Title: Kryptolebias marmoratus XP_017273741.1 (cytochrome b-c1 complex subunit 2, mitochondrial isoform X1)

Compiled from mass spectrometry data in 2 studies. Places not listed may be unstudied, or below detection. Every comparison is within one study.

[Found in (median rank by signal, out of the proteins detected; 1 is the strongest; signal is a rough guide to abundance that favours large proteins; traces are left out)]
- brain | #110 of 810 (1 study)
- liver | #130 of 800 (1 study)
- forebrain | #180 of 1200 (1 study)